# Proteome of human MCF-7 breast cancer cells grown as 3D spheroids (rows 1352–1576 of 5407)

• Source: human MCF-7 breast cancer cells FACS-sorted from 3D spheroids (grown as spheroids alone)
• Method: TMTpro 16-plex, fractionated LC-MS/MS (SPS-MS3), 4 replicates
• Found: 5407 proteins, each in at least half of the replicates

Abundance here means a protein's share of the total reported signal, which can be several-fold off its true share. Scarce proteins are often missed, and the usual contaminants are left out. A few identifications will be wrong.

| rank | symbol | protein name | amount (%) | seen in |
| --- | --- | --- | --- | --- |
| 1352 | PPM1H | Protein phosphatase 1H | 0.017 | 3/4 |
| 1353 | PDPK1 | 3-phosphoinositide-dependent protein kinase 1 | 0.017 | 4/4 |
| 1354 | PNMA2 | Paraneoplastic antigen Ma2 | 0.017 | 3/4 |
| 1355 | PARP4 | Protein mono-ADP-ribosyltransferase PARP4 | 0.017 | 4/4 |
| 1356 | AFG2A | ATPase family gene 2 protein homolog A | 0.017 | 4/4 |
| 1357 | AP4S1 | AP-4 complex subunit sigma-1 | 0.017 | 4/4 |
| 1358 | TPM4 | Tropomyosin alpha-4 chain | 0.017 | 4/4 |
| 1359 | INPP4B | Inositol polyphosphate 4-phosphatase type II | 0.017 | 4/4 |
| 1360 | RPL26 | Large ribosomal subunit protein uL24 | 0.017 | 3/4 |
| 1361 | MON2 | Protein MON2 homolog | 0.017 | 4/4 |
| 1362 | GSK3A | Glycogen synthase kinase-3 alpha | 0.016 | 4/4 |
| 1363 | RAB5C | Ras-related protein Rab-5C | 0.016 | 4/4 |
| 1364 | UQCRC1 | Cytochrome b-c1 complex subunit 1, mitochondrial | 0.016 | 4/4 |
| 1365 | ATP6V1E1 | V-type proton ATPase subunit E 1 | 0.016 | 4/4 |
| 1366 | PLCB3 | 1-phosphatidylinositol 4,5-bisphosphate phosphodiesterase beta-3 | 0.016 | 4/4 |
| 1367 | PITPNA | Phosphatidylinositol transfer protein alpha isoform | 0.016 | 4/4 |
| 1368 | RECQL | ATP-dependent DNA helicase Q1 | 0.016 | 4/4 |
| 1369 | CTNNBL1 | Beta-catenin-like protein 1 | 0.016 | 4/4 |
| 1370 | HIP1 | Huntingtin-interacting protein 1 | 0.016 | 4/4 |
| 1371 | EPN1 | Epsin-1 | 0.016 | 4/4 |
| 1372 | RBM17 | Splicing factor 45 | 0.016 | 4/4 |
| 1373 | COPS3 | COP9 signalosome complex subunit 3 | 0.016 | 4/4 |
| 1374 | REXO2 | Oligoribonuclease, mitochondrial | 0.016 | 4/4 |
| 1375 | PRKAR2B | cAMP-dependent protein kinase type II-beta regulatory subunit | 0.016 | 4/4 |
| 1376 | EIF3H | Eukaryotic translation initiation factor 3 subunit H | 0.016 | 4/4 |
| 1377 | AIMP2 | Aminoacyl tRNA synthase complex-interacting multifunctional protein 2 | 0.016 | 4/4 |
| 1378 | NBN | Nibrin | 0.016 | 4/4 |
| 1379 | FMR1 | Fragile X messenger ribonucleoprotein 1 | 0.016 | 4/4 |
| 1380 | MTOR | Serine/threonine-protein kinase mTOR | 0.016 | 4/4 |
| 1381 | SCLY | Selenocysteine lyase | 0.016 | 4/4 |
| 1382 | LNPEP | Leucyl-cystinyl aminopeptidase | 0.016 | 4/4 |
| 1383 | KIF4A | Chromosome-associated kinesin KIF4A | 0.016 | 4/4 |
| 1384 | SRP72 | Signal recognition particle subunit SRP72 | 0.016 | 4/4 |
| 1385 | AP1G1 | AP-1 complex subunit gamma-1 | 0.016 | 4/4 |
| 1386 | ZMYM2 | Zinc finger MYM-type protein 2 | 0.016 | 4/4 |
| 1387 | SUCLA2 | Succinate--CoA ligase [ADP-forming] subunit beta, mitochondrial | 0.016 | 4/4 |
| 1388 | ALAD | Delta-aminolevulinic acid dehydratase | 0.016 | 4/4 |
| 1389 | MLPH | Melanophilin | 0.016 | 4/4 |
| 1390 | DNAJC2 | DnaJ homolog subfamily C member 2 | 0.016 | 4/4 |
| 1391 | DOCK5 | Dedicator of cytokinesis protein 5 | 0.016 | 4/4 |
| 1392 | BOP1 | Ribosome biogenesis protein BOP1 | 0.016 | 4/4 |
| 1393 | RNPS1 | RNA-binding protein with serine-rich domain 1 | 0.016 | 4/4 |
| 1394 | SH3GL1 | Endophilin-A2 | 0.016 | 4/4 |
| 1395 | CDC40 | Pre-mRNA-processing factor 17 | 0.016 | 4/4 |
| 1396 | OCRL | Inositol polyphosphate 5-phosphatase OCRL | 0.016 | 4/4 |
| 1397 | CASP7 | Caspase-7 | 0.016 | 4/4 |
| 1398 | CCNT1 | Cyclin-T1 | 0.016 | 4/4 |
| 1399 | RBBP7 | Histone-binding protein RBBP7 | 0.016 | 4/4 |
| 1400 | KHDRBS1 | KH domain-containing, RNA-binding, signal transduction-associated protein 1 | 0.016 | 4/4 |
| 1401 | EML2 | Echinoderm microtubule-associated protein-like 2 | 0.016 | 4/4 |
| 1402 | PPP1R8 | Nuclear inhibitor of protein phosphatase 1 | 0.016 | 4/4 |
| 1403 | SAFB | Scaffold attachment factor B1 | 0.016 | 4/4 |
| 1404 | GNL3 | Guanine nucleotide-binding protein-like 3 | 0.016 | 4/4 |
| 1405 | AGO2 | Protein argonaute-2 | 0.016 | 4/4 |
| 1406 | PICALM | Phosphatidylinositol-binding clathrin assembly protein | 0.016 | 4/4 |
| 1407 | KIFBP | KIF-binding protein | 0.016 | 4/4 |
| 1408 | TOMM34 | Mitochondrial import receptor subunit TOM34 | 0.016 | 4/4 |
| 1409 | TUBB | Tubulin beta chain | 0.016 | 4/4 |
| 1410 | SH3KBP1 | SH3 domain-containing kinase-binding protein 1 | 0.016 | 4/4 |
| 1411 | CLUH | Clustered mitochondria protein homolog | 0.016 | 4/4 |
| 1412 | ARF6 | ADP-ribosylation factor 6 | 0.016 | 4/4 |
| 1413 | PAWR | PRKC apoptosis WT1 regulator protein | 0.016 | 4/4 |
| 1414 | HTRA2 | Serine protease HTRA2, mitochondrial | 0.016 | 4/4 |
| 1415 | CTNNB1 | Catenin beta-1 | 0.016 | 4/4 |
| 1416 | MED4 | Mediator of RNA polymerase II transcription subunit 4 | 0.016 | 4/4 |
| 1417 | HOOK2 | Protein Hook homolog 2 | 0.016 | 4/4 |
| 1418 | ATG2B | Autophagy-related protein 2 homolog B | 0.016 | 4/4 |
| 1419 | H1-3 | Histone H1.3 | 0.016 | 3/4 |
| 1420 | PDLIM7 | PDZ and LIM domain protein 7 | 0.016 | 4/4 |
| 1421 | SF3B6 | Splicing factor 3B subunit 6 | 0.016 | 4/4 |
| 1422 | COG7 | Conserved oligomeric Golgi complex subunit 7 | 0.016 | 4/4 |
| 1423 | CASP8 | Caspase-8 | 0.016 | 4/4 |
| 1424 | METTL13 | eEF1A lysine and N-terminal methyltransferase | 0.016 | 4/4 |
| 1425 | EIF1AY | Eukaryotic translation initiation factor 1A, Y-chromosomal | 0.016 | 4/4 |
| 1426 | DDX54 | ATP-dependent RNA helicase DDX54 | 0.016 | 4/4 |
| 1427 | TCEAL4 | Transcription elongation factor A protein-like 4 | 0.016 | 4/4 |
| 1428 | RSL1D1 | Ribosomal L1 domain-containing protein 1 | 0.016 | 4/4 |
| 1429 | RPS8 | Small ribosomal subunit protein eS8 | 0.016 | 4/4 |
| 1430 | PIK3R1 | Phosphatidylinositol 3-kinase regulatory subunit alpha | 0.016 | 4/4 |
| 1431 | RPLP2 | Large ribosomal subunit protein P2 | 0.016 | 4/4 |
| 1432 | PRRC2A | Protein PRRC2A | 0.016 | 4/4 |
| 1433 | AP2A2 | AP-2 complex subunit alpha-2 | 0.016 | 4/4 |
| 1434 | MIDEAS | Mitotic deacetylase-associated SANT domain protein | 0.016 | 3/4 |
| 1435 | SKP1 | S-phase kinase-associated protein 1 | 0.016 | 4/4 |
| 1436 | ITGAV | Integrin alpha-V | 0.016 | 4/4 |
| 1437 | TBC1D2 | TBC1 domain family member 2A | 0.016 | 4/4 |
| 1438 | ATG3 | Ubiquitin-like-conjugating enzyme ATG3 | 0.016 | 4/4 |
| 1439 | EIF5B | Eukaryotic translation initiation factor 5B | 0.015 | 4/4 |
| 1440 | PES1 | Pescadillo homolog | 0.015 | 4/4 |
| 1441 | PRKAG1 | 5'-AMP-activated protein kinase subunit gamma-1 | 0.015 | 4/4 |
| 1442 | UBE4A | Ubiquitin conjugation factor E4 A | 0.015 | 4/4 |
| 1443 | ZCCHC8 | Zinc finger CCHC domain-containing protein 8 | 0.015 | 4/4 |
| 1444 | MED14 | Mediator of RNA polymerase II transcription subunit 14 | 0.015 | 3/4 |
| 1445 | CDC25C | M-phase inducer phosphatase 3 | 0.015 | 3/4 |
| 1446 | ROCK1 | Rho-associated protein kinase 1 | 0.015 | 4/4 |
| 1447 | GGA2 | ADP-ribosylation factor-binding protein GGA2 | 0.015 | 3/4 |
| 1448 | GABARAPL1 | Gamma-aminobutyric acid receptor-associated protein-like 1 | 0.015 | 3/4 |
| 1449 | MTHFS | 5-formyltetrahydrofolate cyclo-ligase | 0.015 | 4/4 |
| 1450 | SNX8 | Sorting nexin-8 | 0.015 | 4/4 |
| 1451 | WDR11 | WD repeat-containing protein 11 | 0.015 | 4/4 |
| 1452 | HELZ | Probable helicase with zinc finger domain | 0.015 | 4/4 |
| 1453 | FXR2 | RNA-binding protein FXR2 | 0.015 | 4/4 |
| 1454 | AP3M1 | AP-3 complex subunit mu-1 | 0.015 | 4/4 |
| 1455 | EPB41L4B | Band 4.1-like protein 4B | 0.015 | 3/4 |
| 1456 | PPP3CB | Serine/threonine-protein phosphatase 2B catalytic subunit beta isoform | 0.015 | 4/4 |
| 1457 | TWF2 | Twinfilin-2 | 0.015 | 4/4 |
| 1458 | ADD3 | Gamma-adducin | 0.015 | 4/4 |
| 1459 | ERBIN | Erbin | 0.015 | 4/4 |
| 1460 | MAGED2 | Melanoma-associated antigen D2 | 0.015 | 4/4 |
| 1461 | DYNLL2 | Dynein light chain 2, cytoplasmic | 0.015 | 4/4 |
| 1462 | GMFB | Glia maturation factor beta | 0.015 | 4/4 |
| 1463 | CCZ1 | Vacuolar fusion protein CCZ1 homolog | 0.015 | 4/4 |
| 1464 | RANBP3 | Ran-binding protein 3 | 0.015 | 4/4 |
| 1465 | DFFA | DNA fragmentation factor subunit alpha | 0.015 | 4/4 |
| 1466 | ATP5PO | ATP synthase peripheral stalk subunit OSCP, mitochondrial | 0.015 | 4/4 |
| 1467 | SAMD4B | Protein Smaug homolog 2 | 0.015 | 4/4 |
| 1468 | GINS4 | DNA replication complex GINS protein SLD5 | 0.015 | 4/4 |
| 1469 | SIN3A | Paired amphipathic helix protein Sin3a | 0.015 | 4/4 |
| 1470 | RAN | GTP-binding nuclear protein Ran | 0.015 | 4/4 |
| 1471 | RPL36 | Large ribosomal subunit protein eL36 | 0.015 | 4/4 |
| 1472 | ATP1B3 | Sodium/potassium-transporting ATPase subunit beta-3 | 0.015 | 4/4 |
| 1473 | ACADS | Short-chain specific acyl-CoA dehydrogenase, mitochondrial | 0.015 | 4/4 |
| 1474 | CPSF3 | Cleavage and polyadenylation specificity factor subunit 3 | 0.015 | 4/4 |
| 1475 | LANCL1 | Glutathione S-transferase LANCL1 | 0.015 | 4/4 |
| 1476 | ARPC1A | Actin-related protein 2/3 complex subunit 1A | 0.015 | 4/4 |
| 1477 | MED12 | Mediator of RNA polymerase II transcription subunit 12 | 0.015 | 4/4 |
| 1478 | SCAF1 | Splicing factor, arginine/serine-rich 19 | 0.015 | 4/4 |
| 1479 | BOD1L1 | Biorientation of chromosomes in cell division protein 1-like 1 | 0.015 | 4/4 |
| 1480 | XRN1 | 5'-3' exoribonuclease 1 | 0.015 | 4/4 |
| 1481 | SPEN | Msx2-interacting protein | 0.015 | 3/4 |
| 1482 | PURB | Transcriptional regulator protein Pur-beta | 0.015 | 4/4 |
| 1483 | ARID4B | AT-rich interactive domain-containing protein 4B | 0.015 | 4/4 |
| 1484 | GBE1 | 1,4-alpha-glucan-branching enzyme | 0.015 | 4/4 |
| 1485 | RPS24 | Small ribosomal subunit protein eS24 | 0.015 | 4/4 |
| 1486 | GATAD2A | Transcriptional repressor p66-alpha | 0.015 | 4/4 |
| 1487 | PCYOX1 | Prenylcysteine oxidase 1 | 0.015 | 4/4 |
| 1488 | SORD | Sorbitol dehydrogenase | 0.015 | 4/4 |
| 1489 | LSM6 | U6 snRNA-associated Sm-like protein LSm6 | 0.015 | 4/4 |
| 1490 | ERGIC2 | Endoplasmic reticulum-Golgi intermediate compartment protein 2 | 0.015 | 3/4 |
| 1491 | ZPR1 | Zinc finger protein ZPR1 | 0.015 | 4/4 |
| 1492 | C2orf49 | Ashwin | 0.015 | 4/4 |
| 1493 | CHAMP1 | Chromosome alignment-maintaining phosphoprotein 1 | 0.015 | 4/4 |
| 1494 | MGME1 | Mitochondrial genome maintenance exonuclease 1 | 0.015 | 4/4 |
| 1495 | RPS6KA4 | Ribosomal protein S6 kinase alpha-4 | 0.015 | 4/4 |
| 1496 | SNRNP40 | U5 small nuclear ribonucleoprotein 40 kDa protein | 0.015 | 4/4 |
| 1497 | ARL8B | ADP-ribosylation factor-like protein 8B | 0.015 | 4/4 |
| 1498 | NELFA | Negative elongation factor A | 0.015 | 4/4 |
| 1499 | APPL2 | DCC-interacting protein 13-beta | 0.015 | 4/4 |
| 1500 | EIF3M | Eukaryotic translation initiation factor 3 subunit M | 0.015 | 4/4 |
| 1501 | CDK2 | Cyclin-dependent kinase 2 | 0.015 | 4/4 |
| 1502 | SSH3 | Protein phosphatase Slingshot homolog 3 | 0.015 | 4/4 |
| 1503 | NUP54 | Nucleoporin p54 | 0.015 | 4/4 |
| 1504 | DDX41 | Probable ATP-dependent RNA helicase DDX41 | 0.015 | 4/4 |
| 1505 | SKIC8 | Superkiller complex protein 8 | 0.015 | 4/4 |
| 1506 | CFDP1 | Craniofacial development protein 1 | 0.015 | 4/4 |
| 1507 | H2AZ1 | Histone H2A.Z | 0.015 | 4/4 |
| 1508 | PLOD2 | Procollagen-lysine,2-oxoglutarate 5-dioxygenase 2 | 0.015 | 4/4 |
| 1509 | CRK | Adapter molecule crk | 0.015 | 4/4 |
| 1510 | SMG1 | Serine/threonine-protein kinase SMG1 | 0.015 | 3/4 |
| 1511 | PUS1 | Pseudouridylate synthase 1 homolog | 0.015 | 4/4 |
| 1512 | GSTT1 | Glutathione S-transferase theta-1 | 0.015 | 4/4 |
| 1513 | MAPKAPK2 | MAP kinase-activated protein kinase 2 | 0.015 | 4/4 |
| 1514 | DIP2B | Disco-interacting protein 2 homolog B | 0.015 | 4/4 |
| 1515 | NUP155 | Nuclear pore complex protein Nup155 | 0.015 | 4/4 |
| 1516 | DCPS | m7GpppX diphosphatase | 0.015 | 4/4 |
| 1517 | NCAPH | Condensin complex subunit 2 | 0.015 | 4/4 |
| 1518 | HEATR6 | HEAT repeat-containing protein 6 | 0.015 | 4/4 |
| 1519 | RPL31 | Large ribosomal subunit protein eL31 | 0.015 | 4/4 |
| 1520 | TBC1D13 | TBC1 domain family member 13 | 0.015 | 4/4 |
| 1521 | TSFM | Elongation factor Ts, mitochondrial | 0.015 | 4/4 |
| 1522 | RNF2 | E3 ubiquitin-protein ligase RING2 | 0.015 | 4/4 |
| 1523 | SCCPDH | Saccharopine dehydrogenase-like oxidoreductase | 0.015 | 4/4 |
| 1524 | GSR | Glutathione reductase, mitochondrial | 0.015 | 4/4 |
| 1525 | VPS11 | Vacuolar protein sorting-associated protein 11 homolog | 0.015 | 4/4 |
| 1526 | USP32 | Ubiquitin carboxyl-terminal hydrolase 32 | 0.015 | 4/4 |
| 1527 | PPP1CB | Serine/threonine-protein phosphatase PP1-beta catalytic subunit | 0.015 | 4/4 |
| 1528 | KIF11 | Kinesin-like protein KIF11 | 0.015 | 4/4 |
| 1529 | IRS1 | Insulin receptor substrate 1 | 0.015 | 4/4 |
| 1530 | RBBP6 | E3 ubiquitin-protein ligase RBBP6 | 0.015 | 4/4 |
| 1531 | WDR75 | WD repeat-containing protein 75 | 0.015 | 4/4 |
| 1532 | KYNU | Kynureninase | 0.015 | 4/4 |
| 1533 | LARP4 | La-related protein 4 | 0.015 | 4/4 |
| 1534 | ESD | S-formylglutathione hydrolase | 0.015 | 4/4 |
| 1535 | MAN2C1 | Alpha-mannosidase 2C1 | 0.015 | 4/4 |
| 1536 | ARFGEF1 | Brefeldin A-inhibited guanine nucleotide-exchange protein 1 | 0.015 | 4/4 |
| 1537 | DPP7 | Dipeptidyl peptidase 2 | 0.015 | 4/4 |
| 1538 | CHMP5 | Charged multivesicular body protein 5 | 0.015 | 4/4 |
| 1539 | SNRNP27 | U4/U6.U5 small nuclear ribonucleoprotein 27 kDa protein | 0.015 | 4/4 |
| 1540 | ARFGAP1 | ADP-ribosylation factor GTPase-activating protein 1 | 0.015 | 4/4 |
| 1541 | MOB1B | MOB kinase activator 1B | 0.015 | 4/4 |
| 1542 | DRG2 | Developmentally-regulated GTP-binding protein 2 | 0.015 | 4/4 |
| 1543 | SH3BGRL3 | SH3 domain-binding glutamic acid-rich-like protein 3 | 0.015 | 4/4 |
| 1544 | LRATD2 | Protein LRATD2 | 0.015 | 4/4 |
| 1545 | RNH1 | Ribonuclease inhibitor | 0.014 | 4/4 |
| 1546 | UBR5 | E3 ubiquitin-protein ligase UBR5 | 0.014 | 4/4 |
| 1547 | COPG2 | Coatomer subunit gamma-2 | 0.014 | 4/4 |
| 1548 | OCLN | Occludin | 0.014 | 4/4 |
| 1549 | RNF31 | E3 ubiquitin-protein ligase RNF31 | 0.014 | 4/4 |
| 1550 | SNRPC | U1 small nuclear ribonucleoprotein C | 0.014 | 4/4 |
| 1551 | MAP1S | Microtubule-associated protein 1S | 0.014 | 4/4 |
| 1552 | ILK | Scaffold protein ILK | 0.014 | 4/4 |
| 1553 | NAXE | NAD(P)H-hydrate epimerase | 0.014 | 4/4 |
| 1554 | BAG3 | BAG family molecular chaperone regulator 3 | 0.014 | 4/4 |
| 1555 | GPKOW | G-patch domain and KOW motifs-containing protein | 0.014 | 4/4 |
| 1556 | TFG | Protein TFG | 0.014 | 4/4 |
| 1557 | FMC1 | Protein FMC1 homolog | 0.014 | 4/4 |
| 1558 | SNTB2 | Beta-2-syntrophin | 0.014 | 4/4 |
| 1559 | PSMD5 | 26S proteasome non-ATPase regulatory subunit 5 | 0.014 | 4/4 |
| 1560 | TRAPPC4 | Trafficking protein particle complex subunit 4 | 0.014 | 4/4 |
| 1561 | MPI | Mannose-6-phosphate isomerase | 0.014 | 4/4 |
| 1562 | CRYZ | Quinone oxidoreductase | 0.014 | 4/4 |
| 1563 | KIAA1671 | Uncharacterized protein KIAA1671 | 0.014 | 4/4 |
| 1564 | ACP1 | Low molecular weight phosphotyrosine protein phosphatase | 0.014 | 4/4 |
| 1565 | TBC1D9 | TBC1 domain family member 9 | 0.014 | 4/4 |
| 1566 | TFIP11 | Tuftelin-interacting protein 11 | 0.014 | 4/4 |
| 1567 | OGFOD1 | Prolyl 3-hydroxylase OGFOD1 | 0.014 | 4/4 |
| 1568 | SLC4A1AP | Kanadaptin | 0.014 | 4/4 |
| 1569 | AVL9 | Late secretory pathway protein AVL9 homolog | 0.014 | 4/4 |
| 1570 | ARIH2 | E3 ubiquitin-protein ligase ARIH2 | 0.014 | 4/4 |
| 1571 | TBC1D4 | TBC1 domain family member 4 | 0.014 | 4/4 |
| 1572 | RAB2B | Ras-related protein Rab-2B | 0.014 | 3/4 |
| 1573 | PSMA4 | Proteasome subunit alpha type-4 | 0.014 | 4/4 |
| 1574 | SARS2 | Serine--tRNA ligase, mitochondrial | 0.014 | 4/4 |
| 1575 | SMC5 | Structural maintenance of chromosomes protein 5 | 0.014 | 3/4 |
| 1576 | AKAP17A | A-kinase anchor protein 17A | 0.014 | 4/4 |